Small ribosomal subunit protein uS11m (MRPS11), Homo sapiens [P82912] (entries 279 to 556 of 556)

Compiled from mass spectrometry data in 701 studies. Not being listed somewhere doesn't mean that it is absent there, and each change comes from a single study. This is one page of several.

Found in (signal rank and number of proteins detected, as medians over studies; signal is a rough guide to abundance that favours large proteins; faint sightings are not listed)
- lung — rank 4200 of 9800 (2 studies, 3900 to 4500)
- VCaP cells — rank 3400 of 6300 (2 studies, 2900 to 3800)
- DKFZ-BT66 cells — rank 3200 of 5700 (1 study)
- dermal fibroblasts — rank 3700 of 7500 (2 studies, 3400 to 4000)
- OVCAR-8 cells — rank 3300 of 6000 (1 study)
- Ewing sarcoma xenograft tumors (Homo sapiens with Mus musculus) — rank 3200 of 5600 (1 study)
- pancreatic islets — rank 3600 of 6900 (1 study)
- renal proximal tubular epithelial cells — rank 3700 of 7500 (1 study)
- Panc-1 cells — rank 3500 of 6600 (5 studies, 1700 to 4800)
- patient-derived glioblastoma cells — rank 2700 of 4100 (1 study)
- SUM159PT cells — rank 3200 of 5600 (5 studies, 2600 to 3900)
- liver — rank 3400 of 6100 (3 studies, 3000 to 4100)
- T-ALL cells — rank 3000 of 4800 (2 studies, 1400 to 4600)
- HCT-15 cells — rank 3300 of 5900 (2 studies, 2900 to 3700)
- GP2d cells — rank 3400 of 6200 (1 study)
- Hs 578T cells — rank 3300 of 5800 (1 study)
- colorectal adenoma — rank 3100 of 5200 (2 studies)
- ES-2 cells — rank 3000 of 4800 (1 study)
- Merkel cell carcinoma xenograft tumor (Homo sapiens with Mus musculus) — rank 4500 of 11000 (1 study)
- NBL-S cells — rank 2700 of 3900 (1 study)
- MOLT-4 cells — rank 3400 of 6100 (1 study)
- ML-2 cells — rank 3300 of 5800 (1 study)
- KBM-7 cells — rank 3800 of 7500 (1 study)
- SK-MEL-2 cells — rank 3600 of 6600 (1 study)
- HFFF-TERT fibroblasts (Homo sapiens with human cytomegalovirus) — rank 3400 of 5800 (1 study)
- pericytes — rank 3600 of 6500 (1 study)
- adrenal gland — rank 3700 of 6900 (2 studies, 2700 to 4700)
- hippocampus — rank 3000 of 4700 (2 studies, 2800 to 3300)
- HCCLM3 cells — rank 3400 of 5800 (1 study)
- MUTZ-3 cells — rank 2900 of 4200 (1 study)
- acute myeloid leukemia cells — rank 2900 of 4300 (1 study)
- OECM-1 cells — rank 3700 of 6700 (1 study)
- Caco-2 cells (Homo sapiens with Severe acute respiratory syndrome coronavirus 2) — rank 3100 of 4900 (3 studies, 2500 to 3700)
- SK-N-BE(2) cells (Homo sapiens with Human alphaherpesvirus 3) — rank 3400 of 5600 (1 study)
- AC16 cells (Homo sapiens with Severe acute respiratory syndrome coronavirus 2) — rank 3000 of 4400 (1 study)
- OKF6/TERT1 cells — rank 2900 of 4100 (1 study)
- occipital artery — rank 2900 of 4200 (1 study)
- bone marrow mesenchymal stem cells — rank 3800 of 7100 (1 study)
- perirhinal cortex — rank 3200 of 4900 (1 study)
- LNCaP AI cells — rank 3700 of 6700 (1 study)
- OCI-AML2 cells — rank 3300 of 5200 (2 studies, 3000 to 3600)
- A549-hACE2 cells — rank 3700 of 6700 (1 study)
- A549-hACE2 cells (Homo sapiens with Severe acute respiratory syndrome coronavirus 2) — rank 3700 of 6700 (1 study)
- fibroblasts (Homo sapiens with human cytomegalovirus) — rank 3700 of 6600 (1 study)
- SaOS-2 cells — rank 3300 of 5400 (2 studies, 2200 to 4500)
- TT cells — rank 4100 of 8100 (1 study)
- A549 cells (Homo sapiens with Simian adenovirus Y25 with Severe acute respiratory syndrome coronavirus 2) — rank 3700 of 6400 (1 study)
- pericytes (Homo sapiens with Severe acute respiratory syndrome coronavirus 2) — rank 3700 of 6500 (1 study)
- Huh7 xenograft tumor (Homo sapiens with Mus musculus) — rank 3000 of 4400 (1 study)
- MDA-MB-231 cells — rank 3600 of 6300 (14 studies, middle half 3000 to 4100)
- liver spheroids — rank 3500 of 5900 (1 study)
- 1BR3-hTERT cells — rank 4000 of 7400 (1 study)
- Calu-3 cells (Homo sapiens with Severe acute respiratory syndrome coronavirus 2) — rank 4000 of 7400 (3 studies, 1900 to 4400)
- cultured cancer cells — rank 4200 of 8300 (1 study)
- PNT1A cells — rank 3400 of 5300 (1 study)
- JJN-3 cells — rank 4300 of 8400 (1 study)
- exocrine pancreas — rank 3500 of 5800 (2 studies, 2700 to 4300)
- KYSE-270 cells — rank 4200 of 8300 (1 study)
- differentiated neural progenitor cells — rank 3600 of 5900 (1 study)
- pericytes (Homo sapiens with Human immunodeficiency virus 1 with Severe acute respiratory syndrome coronavirus 2) — rank 3800 of 6500 (1 study)
- colon cancer cells — rank 3600 of 6100 (1 study)
- NB4 cells — rank 3600 of 6000 (1 study)
- lymphoma cell lines — rank 4500 of 9100 (1 study)
- cerebral organoids — rank 3600 of 6100 (3 studies, 1700 to 4100)
- KM12C cells — rank 3800 of 6800 (1 study)
- low-grade serous ovarian carcinoma cell lines — rank 3500 of 5500 (1 study)
- LX-2 cells — rank 4000 of 7300 (2 studies, 3300 to 4700)
- ovarian tumor — rank 4200 of 8100 (2 studies, 4000 to 4400)
- SU.86.86 cells — rank 4200 of 7900 (1 study)
- AsPC-1 cells — rank 3800 of 6700 (1 study)
- CA1 region of hippocampus — rank 3400 of 5300 (1 study)
- tumor pericytes — rank 3500 of 5600 (1 study)
- SK-MEL-239 cells — rank 3200 of 4700 (1 study)
- thoracic aorta — rank 3900 of 6800 (1 study)
- medulloblastoma — rank 4300 of 8200 (1 study)
- liver sinusoidal endothelial cells — rank 3900 of 6800 (1 study)
- pancreatic stroma — rank 3500 of 5300 (1 study)
- ovarian clear cell carcinoma cells — rank 3700 of 6100 (1 study)
- osteosarcoma cells — rank 4000 of 7100 (1 study)
- D283 Med cells — rank 4700 of 9600 (1 study)
- tumor — rank 3800 of 6200 (1 study)
- medulloblastoma tumor — rank 4400 of 8300 (1 study)
- monocyte-derived macrophages — rank 3600 of 5800 (3 studies, 2800 to 3800)
- U251 cells — rank 3900 of 6600 (2 studies, 3600 to 4200)
- germinal vesicle oocytes — rank 3800 of 6000 (1 study)
- esophagus — rank 3800 of 6000 (1 study)
- T cells — rank 3600 of 5400 (1 study)
- colorectal tumor — rank 4400 of 8000 (2 studies, 4200 to 4500)
- SNU-423 cells — rank 4000 of 6600 (1 study)
- giant cell tumor of bone cells — rank 4100 of 7000 (1 study)
- NIH:OVCAR-3 cells — rank 3400 of 4900 (1 study)
- intestinal organoid monolayers (Homo sapiens with microbial community) — rank 3900 of 6300 (1 study)
- MRC-5 cells — rank 3800 of 5900 (1 study)
- SD-1 cells — rank 3700 of 5700 (1 study)
- MRC-5 cells (Homo sapiens with Simian adenovirus Y25 with Severe acute respiratory syndrome coronavirus 2) — rank 3800 of 5900 (1 study)
- prefrontal cortex — rank 4600 of 8500 (1 study)
- OCI-AML3 cells — rank 3600 of 5200 (2 studies, 3000 to 4200)
- HUVEC-CS cells — rank 3800 of 5900 (1 study)
- HEK293T cells (Homo sapiens with Severe acute respiratory syndrome coronavirus 2) — rank 3600 of 5200 (1 study)
- ME-1 cells — rank 3800 of 5800 (1 study)
- osteoblasts — rank 4200 of 7100 (1 study)
- SW1990 cells — rank 4200 of 7000 (1 study)
- cortical organoids — rank 3700 of 5500 (2 studies, 3400 to 4100)
- HFF-1 cells — rank 3700 of 5400 (3 studies, 2000 to 5200)
- KCNR cells — rank 4700 of 8700 (1 study)
- Huh7 cells (Homo sapiens with SARS coronavirus) — rank 4100 of 6500 (1 study)
- OCI-Ly1 cells — rank 4500 of 7900 (1 study)
- MDA-MB-231-LM2 cells — rank 3800 of 5600 (1 study)
- IMR-90 cells — rank 4400 of 7500 (1 study)
- astrocytes — rank 3800 of 5600 (1 study)
- NALM-6 cells — rank 4600 of 8100 (1 study)
- U-937 cells — rank 3900 of 5800 (3 studies, 2100 to 4700)
- GAMG cells — rank 4300 of 7000 (2 studies, 4200 to 4400)
- BT-549 cells — rank 4400 of 7200 (2 studies, 4100 to 4600)
- Kasumi-1 cells — rank 4000 of 5900 (1 study)
- PL-21 cells — rank 4000 of 5700 (1 study)
- retinal pigment epithelium — rank 4400 of 7100 (1 study)
- lung tumor — rank 4300 of 6600 (2 studies, 4100 to 4400)
- fibroblasts (Homo sapiens with Murine respirovirus) — rank 4500 of 7300 (1 study)
- RC-K8 cells — rank 4700 of 7800 (1 study)
- melanoma — rank 4500 of 7300 (1 study)
- HEL92.1.7 cells — rank 4100 of 5800 (1 study)
- iPSC-derived dopaminergic neurons — rank 5000 of 8800 (1 study)
- HFFF2 cells (Homo sapiens with Human betaherpesvirus 5) — rank 4400 of 6800 (1 study)
- embryoid bodies — rank 5200 of 9500 (1 study)
- BJ-5ta cells — rank 4300 of 6400 (1 study)
- kidney tubulointerstitium — rank 4400 of 6800 (1 study)
- pancreatic neuroendocrine neoplasm — rank 4500 of 7000 (1 study)
- HFFF2 cells — rank 4400 of 6700 (1 study)
- MCF7 and T47D cells — rank 4700 of 7400 (1 study)
- choroid plexus organoids — rank 4300 of 6300 (1 study)
- DAOY cells — rank 4600 of 7000 (1 study)
- LS1034 cells — rank 4900 of 7900 (1 study)
- cancer-associated fibroblasts — rank 4400 of 6400 (1 study)
- lentoid bodies — rank 5200 of 8700 (1 study)
- iPSC-derived neuronal cells — rank 4800 of 7600 (1 study)
- MAST109 cells — rank 5200 of 8700 (1 study)
- SKOV3-IP1 cells — rank 4400 of 6300 (1 study)
- Hep3B2.1-7 cells — rank 4500 of 6600 (1 study)
- transplanted colon organoids — rank 4600 of 6700 (1 study)
- NCI-H929 cells — rank 5300 of 8500 (1 study)
- hESC-derived organoids — rank 4900 of 7200 (1 study)
- white matter — rank 4800 of 6900 (1 study)
- iPSC-derived neural cells — rank 5300 of 8300 (1 study)
- placenta barrier model — rank 5000 of 7200 (1 study)
- Mast97 cells — rank 5500 of 8700 (1 study)
- ARPE-19 cells — rank 5500 of 8300 (1 study)
- MEL202 R625G-DEG cells — rank 5500 of 7900 (1 study)
- foreskin fibroblasts — rank 5900 of 8800 (1 study)
- COR-L24 cells — rank 5800 of 8500 (1 study)

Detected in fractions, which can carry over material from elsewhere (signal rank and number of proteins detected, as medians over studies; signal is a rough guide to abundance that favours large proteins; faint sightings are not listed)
- HEK293T cells, mitoribosomes — rank 100 of 580 (1 study)
- HEK293 cells, polysome fractions 9-10 — rank 270 of 2900 (1 study)
- HEK293T cells, mitochondria — rank 340 of 2800 (3 studies, 280 to 540)
- HEK293 cells, polysome fractions 11-20 — rank 430 of 2300 (1 study)
- SH-SY5Y cells, mitochondria — rank 490 of 3000 (1 study)
- HEK293 cells, mitochondria — rank 700 of 5600 (4 studies, 250 to 1300)
- K562 cells, mitochondria — rank 570 of 3100 (1 study)
- umbilical vein endothelial cells, mitochondria (Homo sapiens with Acinetobacter baumannii) — rank 560 of 2600 (1 study)
- U2OS cells, mitochondria-enriched membranes — rank 710 of 3900 (1 study)
- HAP1 cells, mitochondria — rank 670 of 2700 (1 study)
- U2OS cells, mitochondrial membranes — rank 860 of 3600 (1 study)
- HEK293F cells, microsomes — rank 900 of 3500 (1 study)
- MDA-MB-231 cells, membranes — rank 1100 of 4300 (1 study)
- engineered vascular tissue, ECM-enriched extract (guanidine) — rank 1600 of 7800 (1 study)
- glioblastoma cells, mitochondria-associated membranes — rank 2100 of 7500 (1 study)

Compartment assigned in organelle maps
- mitochondrion — U2OS cells, Flp-In 293 cells, MRC-5 cells, fibroblasts, HFFF2 cells, liver, SGBS adipocytes, THP-1 cells, iPSC-CMs, A549 cells

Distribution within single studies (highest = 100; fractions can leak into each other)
- HL-60 cells 100, OCI-AML5 cells 84, PLB-985 cells 70, KG-1 cells 64, down to RS4;11 cells 21
- HepG2 cells 100, HuH-1 cells 90, HuH-6 cells 87, SNU-182 cells 82, down to SNU-387 cells 34
- MCF7 cells 100, NCI-H2030 cells 93, SK-MEL-147 cells 85, Jurkat cells 84, down to NCI-H1975 cells 50
- Panc 10.05 cells 100, HPAC cells 94, PANC-1 cells 53, AsPC-1 cells 49, down to MIA PaCa-2 cells 13
- JHOC-5 cells 100, A2780 cells 95, KURAMOCHI cells 88, CaOV3 cells 77, down to SK-OV-3 cells 26
- fractions of MDA-MB-231 cells: motile vesicles 100, blebbisomes 57, large extracellular vesicles 25, small extracellular vesicles 3

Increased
- 22Rv1 prostate cancer cells vs benign RWPE-1 cells, both in MEM, in human 22Rv1 prostate cancer cells vs human RWPE-1 benign prostate epithelial cells: 1.5× (n=3)
- thalidomide-degrader-resistant vs parental, in human A1847 ovarian cancer cells: 1.5× (n=4)
- EBV infection (4 days) vs uninfected, in primary B cells isolated from human peripheral blood and cultured: 1.9× (n=3)
- EBV infection (7 days) vs uninfected, in primary B cells isolated from human peripheral blood and cultured: 2.2× (n=3)
- EBV infection (14 days) vs uninfected, in primary B cells isolated from human peripheral blood and cultured: 2.1× (n=3)
- EBV infection (28 days) vs uninfected, in primary B cells isolated from human peripheral blood and cultured: 1.9× (n=3)
- adipogenic differentiation (14 days) vs undifferentiated, in human bone marrow-derived mesenchymal stromal cells expanded in culture: 2.2× (n=5)
- STM METTL3 inhibitor vs DMSO, in cultured human cells: 1.4× (n=4)
- rosiglitazone vs solvent control, in adipocytes differentiated in culture from stromal vascular fraction cells of human subcutaneous adipose tissue: 3.6× (n=7)
- formalin fixation vs fresh-frozen, 120 min heat incubation, in human HEK293 cells: quantified only in fixed 120 min (n=4)
- MFN2-FLAG re-expression vs MFN2 knockout, in human HEK293 cells: 1.6× (n=5)
- replicative senescent vs proliferative, in NP-40-insoluble fraction of human IMR90 lung fibroblasts: 1.5× (n=4)
- day 7 of differentiation vs day 0 iPSCs, in human Ff-I01 iPSCs differentiated into hepatocyte-like cells in 2D culture: 1.7× (n=3)
- day 11 of differentiation vs day 0 iPSCs, in human Ff-I01 iPSCs differentiated into hepatocyte-like cells in 2D culture: 1.5× (n=3)
- day 13 of differentiation vs day 0 iPSCs, in human Ff-I01 iPSCs differentiated into hepatocyte-like cells in 2D culture: 1.9× (n=3)
- day 17 of differentiation vs day 0 iPSCs, in human Ff-I01 iPSCs differentiated into hepatocyte-like cells in 2D culture: 3.1× (n=2)
- day 21 of differentiation vs day 0 iPSCs, in human Ff-I01 iPSCs differentiated into hepatocyte-like cells in 2D culture: 2.1× (n=3)
- chronic BRAF-inhibitor resistant vs parental, both DMSO-treated, in human K029A melanoma cells: 1.4× (n=3)
- PMA vs untreated, in SNORD91A-inactivated cells, in human K562 cells with SNORD91A gene inactivated: 1.8× (n=4)
- differentiation day 2 (48 h) vs proliferating myoblasts (day -1), in immortalized human KM155C25 skeletal muscle satellite cells: 1.3× (n=3)
- differentiation day 3 (72 h) vs proliferating myoblasts (day -1), in immortalized human KM155C25 skeletal muscle satellite cells: 1.6× (n=3)
- differentiation day 4 (96 h) vs proliferating myoblasts (day -1), in immortalized human KM155C25 skeletal muscle satellite cells: 1.5× (n=3)
- hepatocellular carcinoma tumor vs adjacent non-tumor tissue, in liver tissue from patients with hepatocellular carcinoma: 1.7× (n=124)
- lymphocyte-rich hepatocellular carcinoma vs adjacent normal tissue, in formalin-fixed paraffin-embedded liver tissue from patients with hepatocellular carcinoma: 1.7× (n=13)
- hepatocellular carcinoma tumor vs adjacent non-tumorous liver, in immune cell-depleted cell pellets (tumor, hepatocyte and stromal cells) from liver tissue of patients with hepatocellular carcinoma: 2.3× (n=29)
- LNCaP prostate cancer cells vs benign RWPE-1 cells, both in MEM, in human LNCaP prostate cancer cells vs human RWPE-1 benign prostate epithelial cells: 2× (n=3)
- NEDD4 siRNA knockdown vs control siRNA, in human MDA-MB-231 breast cancer cells: 1.6× (n=3)
- palbociclib (7 days) vs DMSO, in serum-containing medium, in human MDA-MB-231 breast cancer cells: 1.7× (n=2)
- palbociclib (7 days) vs DMSO, serum-free medium for the last 24 h, in human MDA-MB-231 breast cancer cells: 1.5× (n=3)
- 500 nM brequinar (7 days) vs DMSO, in human PaTu-8902 pancreatic cancer cells: 1.9× (n=3)
- 5 uM brequinar (7 days) vs DMSO, in human PaTu-8902 pancreatic cancer cells: 1.4× (n=3)
- KSFM vs MEM culture medium in RWPE-1 cells, in human RWPE-1 benign prostate epithelial cells: 1.6× (n=3)
- rosiglitazone vs DMSO (4 days), in in vitro differentiated human SGBS adipocytes: 1.6× (n=4)
- retinoic acid (7 days) vs vehicle, in human SH-SY5Y neuroblastoma cells: quantified only in RA 7 d (n=3)
- retinoic acid in 10% FBS for 6 days vs undifferentiated, in human SH-SY5Y neuroblastoma cells: 1.7× (n=3)
- differentiation for 10 days vs undifferentiated, wild type, in human SH-SY5Y neuroblastoma cells: 1.5× (n=3)
- FB23-2 (8 µM, 24 h) vs DMSO, in patient-derived SU-DIPGXIII diffuse midline glioma cells: 1.5× (n=3)
- MVA infection (12 h) vs mock-infected (12 h), in PMA-differentiated human THP-1 macrophages: 1.3× (n=2)
- TA shRNA knockdown vs no knockdown, both with doxycycline for 9 days, in human WaGa Merkel cell carcinoma cells: 1.7× (n=3)

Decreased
- LPS (24 h) vs untreated, in differentiated polarized monolayers of human ARPE-19 cells: 2.6× (n=3)
- SARS-CoV-2 infection (24 h) vs mock, in human Calu-3 cells: 1.3× (n=3)
- IMT1 (24 h) vs untreated, in cultured human cancer cells: 2.3× (n=5)
- IMT1 (48 h) vs untreated, in cultured human cancer cells: 2.2× (n=5)
- IMT1 (96 h) vs untreated, in cultured human cancer cells: 3.4× (n=5)
- hESC-macrophage engraftment vs no macrophages, day 3, in engineered cardiac microtissues from human embryonic stem cell-derived cardiomyocytes and fibroblasts: 1.5× (n=7)
- day 25 vs day 0 of differentiation, in human cerebral organoids derived from stem cells: 1.4× (n=4)
- day 43 vs day 0 of differentiation, in human cerebral organoids derived from stem cells: 1.6× (n=4)
- day 70 vs day 0 of differentiation, in human cerebral organoids derived from stem cells: 1.9× (n=4)
- day 120 vs day 0 of differentiation, in human cerebral organoids derived from stem cells: 2× (n=4)
- cortical organoids (IDMA medium) vs undifferentiated iPSCs, in 10-week cortical organoids differentiated from human induced pluripotent stem cells vs human induced pluripotent stem cells (UCLiOO017-A-1 line): 1.7× (n=3)
- GC7 vs untreated, in human DU145 prostate cancer cells: 8.4× (n=3)
- embryoid bodies vs iPSCs, in embryoid bodies differentiated from human hi12 iPSCs vs human hi12 induced pluripotent stem cells: 1.4× (n=3)
- orthochromatic stage vs polychromatophilic stage, in FACS-sorted erythroid cells from in vitro differentiation of human CD34+ hematopoietic stem and progenitor cells: 1.6× (n=4)
- cerebral amyloid angiopathy vs non-demented controls (Braak 0-3), in frontal cortex tissue homogenates from human donors: 1.7× (n=5)
- MRPS27 knockout vs wild type, in human HEK293 cells: quantified only in wild-type (n=4)
- GTPBP8 knockout vs wild type, in mitochondria isolated from human HEK293 cells: 2.1× (n=3)
- MFN2 knockout vs wild type, in human HEK293 cells: 1.7× (n=5)
- COX6B1 knockout vs wild type, in human HEK293 cells: 2.4× (n=3)
- ATP5F1B knockout vs wild type, in human HEK293 cells: 2.3× (n=3)
- doxycycline-induced SPG7 E409Q vs uninduced (DMSO), in human HEK cells with inducible His-tagged SPG7: 3.3× (n=5)
- chronic heat stress 39 °C for 4 days vs 37 °C, Hsp90α knockout, in human HEK293T cells: 1.6× (n=3)
- ATP5PD knockout vs wild type, in human HEK293T cells: 1.5× (n=3)
- HNF4A DNA-binding domain deletion vs wild type, at day 16, in immature hepatocytes (day 16 of differentiation) derived from human embryonic stem cells: 1.7× (n=4)
- 25 µM mitragynine (24 h) vs DMSO vehicle, in human HT-29 colorectal adenocarcinoma cells: 1.6× (n=5)
- 50 µM mitragynine (24 h) vs DMSO vehicle, in human HT-29 colorectal adenocarcinoma cells: 1.6× (n=5)
- hydrogen peroxide (2 h, lysed 24 h later) vs untreated, in proliferative early-passage human IMR90 lung fibroblasts: 2.2× (n=3)
- GC7 vs untreated, in human LNCaP prostate cancer cells: 3.1× (n=3)
- TGF-β1 (10 days) vs untreated, in human MCF10A cells: 1.7× (n=2)
- TR-57 (150 nM, 48 h) vs DMSO vehicle, in human MDA-MB-231 triple-negative breast cancer cells: 3.7× (n=11)
- crenolanib plus HPI-1 combination vs DMSO control, in human MOLM-14 acute myeloid leukemia cells: 1.4× (n=3)
- STAU1 knockdown vs control, in human RD embryonal rhabdomyosarcoma cells: 1.5× (n=3)
- day 8 vs day 0 of neuronal induction, 2D culture, in human ReNcell neural stem cells differentiated into neurons: 1.7× (n=2)
- day 8 vs day 0 of neuronal induction, 3D culture, in human ReNcell neural stem cells differentiated into neurons: 1.4× (n=2)
- day 18 vs day 0 of neuronal induction, 3D culture, in human ReNcell neural stem cells differentiated into neurons: 1.6× (n=2)
- 10 µM TBBPA vs DMSO (8 days), in in vitro differentiated human SGBS adipocytes: 2× (n=4)

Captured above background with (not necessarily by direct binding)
- GFP-ELOF1 pull-down vs GFP alone, after UV, in GFP pull-downs from chromatin-enriched fractions of human cells: quantified only in ELOF1 UV (n=4)
- mutant GFP-ELOF1 pull-down vs GFP alone, after UV, in GFP pull-downs from chromatin-enriched fractions of human cells: quantified only in ELOF1 mutant UV (n=4)
- Sid bait pull-down vs resin without bait, untreated cells, in Sid-bait resin pull-downs from human cultured cells: quantified only in untreated, Sid (n=3)
- PHB2-BirA*-Flag pull-down vs BirA*-Flag alone, in streptavidin pull-downs from human cultured cells expressing BirA*-Flag fusions: 5.2× (n=3)
- LNA phosphorothioate SSO pull-down vs beads alone, in streptavidin bead pull-downs from lysates of differentiated human KM571 muscle cells: quantified only in LNA SSO (n=3)
- 2'MOE phosphorothioate SSO pull-down vs beads alone, in streptavidin bead pull-downs from lysates of differentiated human KM571 muscle cells: quantified only in 2'MOE SSO (n=3)
- tcDNA phosphorothioate SSO pull-down vs beads alone, in streptavidin bead pull-downs from lysates of differentiated human KM571 muscle cells: quantified only in tcDNA SSO (n=3)
- tcDNA TSB-C1 pull-down vs beads alone, in streptavidin bead pull-downs from lysates of differentiated human KM571 muscle cells: quantified only in tcDNA TSB-C1 (n=3)
- tcDNA TSB-T3 pull-down vs beads alone, in streptavidin bead pull-downs from lysates of differentiated human KM571 muscle cells: quantified only in tcDNA TSB-T3 (n=3)
- SpCas9-Flag pull-down vs negative control pull-down, in anti-FLAG pull-downs from human DU145 cells: 2× (n=3)
- RING1B pull-down vs IgG control, cycling cells, in anti-RING1B pull-downs from human fibroblasts vs anti-IgG pull-downs from human fibroblasts: quantified only in Cycling RING1B (n=3)
- UV crosslinked vs non-crosslinked, in poly(A) RNA-bound proteins from mitochondria isolated from 4-thiouridine-labelled human HEK293e cells: quantified only in crosslinked (n=3)
- SH-SZT2 pull-down (starved) vs SH-GFP pull-down, in anti-Strep pull-downs from human HEK293 Flp-In T-REx cells inducibly expressing SH-tagged bait: 87× (n=6)
- eGFP-FAN1 pull-down vs parental cells without GFP-FAN1, in GFP-Trap pull-downs from nuclear-enriched extracts of human HEK293 Flp-In T-REx cells: quantified only in eGFP-FAN1 bait (n=4)
- TurboID-RNF10 (24 h) pull-down vs TurboID-eGFP (6 h induction) pull-down, in streptavidin pull-downs of biotinylated proteins from human HEK293 Flp-In cells expressing TurboID-RNF10 vs streptavidin pull-downs of biotinylated proteins from human HEK293 Flp-In cells expressing TurboID-eGFP: 2.6× (n=3)
- GFP-TDIF short pull-down vs GFP alone, in GFP-Trap pull-downs from human HEK293T cells transfected with GFP: quantified only in TDIF short (n=3)
- H1.2 pull-down vs empty beads, in Strep-Tactin pull-downs from human HEK293T cell lysate: 34× (n=3)
- H1.2 pull-down vs beads only, in Strep-tag pull-downs from human HEK293T cell lysate with recombinant H1.2 bait vs Strep-tag pull-downs from human HEK293T cell lysate with no bait protein: 53× (n=3)
- LCA5 pull-down vs RAF1 control pull-down, in TTC30B knockout cells, in Strep/FLAG-tag pull-downs from human HEK293T cells: 2.2× (n=4)
- LCA5 pull-down vs RAF1 control pull-down, in TTC30A/B double knockout cells, in Strep/FLAG-tag pull-downs from human HEK293T cells: 3.6× (n=4)
- Flag-YTHDC1 pull-down vs empty vector pull-down, in anti-FLAG pull-downs from human HEK293T cells: 4.6× (n=3)
- HA-tagged IGF2BP2 pull-down vs empty-vector control pull-down, mock-infected, in anti-HA pull-downs from human Huh7.5 hepatoma cells: quantified only in IGF2BP2 mock (n=5)
- HA-tagged IGF2BP2 pull-down vs empty-vector control pull-down, Zika virus-infected, in anti-HA pull-downs from human Huh7.5 hepatoma cells: quantified only in IGF2BP2 ZIKV (n=5)

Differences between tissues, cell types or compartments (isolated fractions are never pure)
- membrane/organelle fraction vs cytosol, resting cells, in Homo sapiens CD4+ T cells: 6.5× higher (n=3)
- nuclear fraction vs cytoplasmic fraction, in Homo sapiens HEK293F cells: 2.3× higher (n=4)
- hepatic stellate cells vs hepatocytes, in Homo sapiens: 3.8× lower (n=3)
- neurites vs somata, wild-type ZNF804A, in Homo sapiens iPSC-derived cortical neurons: 1.8× lower (n=5)
- KURAMOCHI vs NIHOVCAR3 cells, in Homo sapiens: 1.9× higher (n=6)
- MoVes vs small EVs, in extracellular vesicles from human MDA-MB-231 breast cancer cells: 30× higher (n=3)
- hSYN1::dTomato+ neurons vs SOX2::EGFP+ progenitors at day 90, in Homo sapiens: 1.4× higher (n=3)
- extruded nanovesicles vs whole cell lysate, in Homo sapiens trophectoderm stem cells: quantified only in Extruded NVs (n=5)